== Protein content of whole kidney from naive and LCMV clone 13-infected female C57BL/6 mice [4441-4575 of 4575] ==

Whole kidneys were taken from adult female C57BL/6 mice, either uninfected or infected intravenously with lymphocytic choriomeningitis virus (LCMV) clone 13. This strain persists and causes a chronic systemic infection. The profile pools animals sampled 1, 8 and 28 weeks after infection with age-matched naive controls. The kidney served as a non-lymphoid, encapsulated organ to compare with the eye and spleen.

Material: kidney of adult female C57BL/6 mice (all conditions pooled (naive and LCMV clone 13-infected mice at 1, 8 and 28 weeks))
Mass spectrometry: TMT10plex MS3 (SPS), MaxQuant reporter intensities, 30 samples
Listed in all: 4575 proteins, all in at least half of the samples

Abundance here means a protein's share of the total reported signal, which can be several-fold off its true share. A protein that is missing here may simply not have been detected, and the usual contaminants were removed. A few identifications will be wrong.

rank	gene name	protein	share (ppm)
4441	Tmem87a	Transmembrane protein 87A	1.2
4442	Lmbrd2	G-protein coupled receptor-associated protein LMBRD2	1.2
4443	Kpna1	Importin subunit alpha-5	1.2
4444	Znf330	Zinc finger protein 330	1.2
4445	Miga2	Mitoguardin 2	1.2
4446	Akap13	A-kinase anchor protein 13	1.2
4447	Prpf38a	Pre-mRNA-splicing factor 38A	1.2
4448	Vwf	von Willebrand factor	1.2
4449	Tbc1d24	TBC1 domain family member 24	1.1
4450	Atp6ap2	Renin receptor	1.1
4451	Sh3glb1	Endophilin-B1	1.1
4452	Tgfbrap1	Transforming growth factor-beta receptor-associated protein 1	1.1
4453	Amdhd1	Probable imidazolonepropionase	1.1
4454	Epm2aip1	EPM2A-interacting protein 1	1.1
4455	Pdpk1	3-phosphoinositide-dependent protein kinase 1	1.1
4456	Rab43	Ras-related protein Rab-43	1.1
4457	Camk2g	Calcium/calmodulin-dependent protein kinase type II subunit gamma	1.1
4458	Dbr1	Lariat debranching enzyme	1.1
4459	Cdc123	Translation initiation factor eIF2 assembly protein	1.1
4460	Pus7	Pseudouridylate synthase 7 homolog	1.1
4461	Loxl4	Lysyl oxidase homolog 4	1.1
4462	Rchy1	RING finger and CHY zinc finger domain-containing protein 1	1.1
4463	Chchd5	Coiled-coil-helix-coiled-coil-helix domain-containing protein 5	1.1
4464	Kif2a	Kinesin-like protein KIF2A	1.1
4465	Nck2	Cytoplasmic protein NCK2	1.1
4466	Fam83h	Protein FAM83H	1.1
4467	Rabif	Guanine nucleotide exchange factor MSS4	1.1
4468	Cgref1	Cell growth regulator with EF hand domain protein 1	1.1
4469	Cyria	CYFIP-related Rac1 interactor A	1.1
4470	Rrm2b	Ribonucleoside-diphosphate reductase subunit M2 B	1.1
4471	Apom	Apolipoprotein M	1
4472	Sytl4	Synaptotagmin-like protein 4	1
4473	Tek	Angiopoietin-1 receptor	1
4474	Hpf1	Histone PARylation factor 1	1
4475	Kirrel1	Kin of IRRE-like protein 1	1
4476	Pold2	DNA polymerase delta subunit 2	1
4477	Ythdc1	YTH domain-containing protein 1	1
4478	Calcoco1	Calcium-binding and coiled-coil domain-containing protein 1	1
4479	Tmem259	Membralin	1
4480	Anapc4	Anaphase-promoting complex subunit 4	1
4481	Leo1	RNA polymerase-associated protein LEO1	0.99
4482	Gatad2b	Transcriptional repressor p66-beta	0.98
4483	Uqcc4	Ubiquinol-cytochrome c reductase complex assembly factor 4	0.98
4484	Jmjd7	Bifunctional peptidase and (3S)-lysyl hydroxylase Jmjd7	0.98
4485	Cdc42bpg	Serine/threonine-protein kinase MRCK gamma	0.97
4486	Fam114a1	Protein Noxp20	0.97
4487	Lrch4	Leucine-rich repeat and calponin homology domain-containing protein 4	0.97
4488	Znf706	Zinc finger protein 706	0.97
4489	Aftph	Aftiphilin	0.97
4490	Nanp	N-acylneuraminate-9-phosphatase	0.96
4491	Alg9	Alpha-1,2-mannosyltransferase ALG9	0.95
4492	Tp53bp1	TP53-binding protein 1	0.93
4493	P4ha2	Prolyl 4-hydroxylase subunit alpha-2	0.92
4494	Strbp	Spermatid perinuclear RNA-binding protein	0.92
4495	Sp100	Nuclear autoantigen Sp-100	0.92
4496	Igkv5-48	Immunoglobulin kappa variable 5-48	0.91
4497	Tlr3	Toll-like receptor 3	0.9
4498	Gna14	Guanine nucleotide-binding protein subunit alpha-14	0.88
4499	Map4k2	Mitogen-activated protein kinase kinase kinase kinase 2	0.88
4500	Bud23	18S rRNA (guanine-N(7))-methyltransferase	0.88
4501	Vma22	Vacuolar ATPase assembly protein VMA22	0.87
4502	Rin3	Ras and Rab interactor 3	0.87
4503	Myo5a	Unconventional myosin-Va	0.86
4504	Kptn	KICSTOR complex protein kaptin	0.86
4505	Nufip2	FMR1-interacting protein NUFIP2	0.86
4506	St8sia1	Alpha-N-acetylneuraminide alpha-2,8-sialyltransferase	0.85
4507	Golga1	Golgin subfamily A member 1	0.85
4508	Rab27b	Ras-related protein Rab-27B	0.84
4509	Wdr77	Methylosome protein WDR77	0.82
4510	Rrp1	Ribosomal RNA processing protein 1 homolog A	0.81
4511	Trim32	E3 ubiquitin-protein ligase TRIM32	0.81
4512	Cbfb	Core-binding factor subunit beta	0.81
4513	Fam120c	Constitutive coactivator of PPAR-gamma-like protein 2	0.8
4514	Pip4p1	Type 1 phosphatidylinositol 4,5-bisphosphate 4-phosphatase	0.8
4515	Atp13a3	Polyamine-transporting ATPase 13A3	0.79
4516	Aldh1l2	Mitochondrial 10-formyltetrahydrofolate dehydrogenase	0.79
4517	Clptm1l	Lipid scramblase CLPTM1L	0.78
4518	Hook2	Protein Hook homolog 2	0.78
4519	Ap4e1	AP-4 complex subunit epsilon-1	0.78
4520	Cog1	Conserved oligomeric Golgi complex subunit 1	0.77
4521	Mxra7	Matrix-remodeling-associated protein 7	0.76
4522	Mettl13	eEF1A lysine and N-terminal methyltransferase	0.75
4523	Heph	Hephaestin	0.75
4524	Aktip	AKT-interacting protein	0.73
4525	Mtmr10	Myotubularin-related protein 10	0.73
4526	Dido1	Death-inducer obliterator 1	0.73
4527	Mier1	Mesoderm induction early response protein 1	0.71
4528	Syngr2	Synaptogyrin-2	0.71
4529	Cpn1	Carboxypeptidase N catalytic chain	0.71
4530	Gga3	ADP-ribosylation factor-binding protein GGA3	0.69
4531	Abcc6	ATP-binding cassette sub-family C member 6	0.67
4532	Kbtbd11	Kelch repeat and BTB domain-containing protein 11	0.66
4533	S100a14	Protein S100-A14	0.65
4534	Tdrd7	Tudor domain-containing protein 7	0.62
4535	Elmo1	Engulfment and cell motility protein 1	0.61
4536	Itfg1	T-cell immunomodulatory protein	0.59
4537	Rsrc2	Arginine/serine-rich coiled-coil protein 2	0.59
4538	Lipe	Hormone-sensitive lipase	0.58
4539	Inpp5j	Phosphatidylinositol 4,5-bisphosphate 5-phosphatase A	0.58
4540	Tpcn1	Two pore calcium channel protein 1	0.57
4541	Alg3	Dol-P-Man:Man(5)GlcNAc(2)-PP-Dol alpha-1,3-mannosyltransferase	0.56
4542	Kiaa0319l	Dyslexia-associated protein KIAA0319-like protein	0.55
4543	Sbf2	Myotubularin-related protein 13	0.54
4544	Kcnj15	ATP-sensitive inward rectifier potassium channel 15	0.54
4545	Mapk12	Mitogen-activated protein kinase 12	0.53
4546	Cherp	Calcium homeostasis endoplasmic reticulum protein	0.52
4547	C2cd5	C2 domain-containing protein 5	0.52
4548	Sting1	Stimulator of interferon genes protein	0.51
4549	Nckap1l	Nck-associated protein 1-like	0.5
4550	Ptpn2	Tyrosine-protein phosphatase non-receptor type 2	0.5
4551	Dnajb14	DnaJ homolog subfamily B member 14	0.48
4552	Rbm19	Probable RNA-binding protein 19	0.47
4553	Hdac11	Histone deacetylase 11	0.47
4554	Reps2	RalBP1-associated Eps domain-containing protein 2	0.46
4555	Kdm6a	Lysine-specific demethylase 6A	0.44
4556	Tyw1	S-adenosyl-L-methionine-dependent tRNA 4-demethylwyosine synthase TYW1	0.42
4557	Gys2	Glycogen [starch] synthase, liver	0.41
4558	Plod2	Procollagen-lysine,2-oxoglutarate 5-dioxygenase 2	0.41
4559	Vsig10	V-set and immunoglobulin domain-containing protein 10	0.4
4560	Sort1	Sortilin	0.39
4561	Antkmt	Adenine nucleotide translocase lysine N-methyltransferase	0.39
4562	Polrmt	DNA-directed RNA polymerase, mitochondrial	0.37
4563	Eps8l1	Epidermal growth factor receptor kinase substrate 8-like protein 1	0.36
4564	Cd180	CD180 antigen	0.35
4565	Ints8	Integrator complex subunit 8	0.35
4566	Fam50a	Protein FAM50A	0.34
4567	Qrich1	Transcriptional regulator QRICH1	0.33
4568	Pank3	Pantothenate kinase 3	0.31
4569	Tmem59	Transmembrane protein 59	0.3
4570	Mcm3	DNA replication licensing factor MCM3	0.28
4571	Cyth1	Cytohesin-1	0.28
4572	Gle1	mRNA export factor GLE1	0.25
4573	Selenoi	Ethanolaminephosphotransferase 1	0.23
4574	Retreg2	Reticulophagy regulator 2	0.17
4575	Map3k4	Mitogen-activated protein kinase kinase kinase 4	0.11